**beta-Aspartylglutamic acid**

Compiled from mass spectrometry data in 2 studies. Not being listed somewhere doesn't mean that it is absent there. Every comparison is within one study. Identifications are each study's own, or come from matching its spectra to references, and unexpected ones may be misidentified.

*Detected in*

podocytes (Mus musculus) [1 study]

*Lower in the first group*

MMV000073 vs DMSO — trophozoite-stage Plasmodium falciparum 3D7 parasites in cultured human red blood cells — 2.5-fold (n=4)
MMV397264 vs DMSO — trophozoite-stage Plasmodium falciparum 3D7 parasites in cultured human red blood cells — 2.5-fold (n=4)
OSM-S-313 vs DMSO — trophozoite-stage Plasmodium falciparum 3D7 parasites in cultured human red blood cells — 2.3-fold (n=4)